Title: BRISC and BRCA1-A complex member 2 (BABAM2), Bos taurus [A6QQW8]

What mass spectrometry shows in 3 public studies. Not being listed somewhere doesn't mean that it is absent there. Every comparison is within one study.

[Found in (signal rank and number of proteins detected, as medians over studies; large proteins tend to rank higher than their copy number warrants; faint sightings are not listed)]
* submandibular gland	#910 of 3100 (1 study)
* granulosa cells	#2500 of 4100 (1 study)
* kidney	#2900 of 5200 (1 study)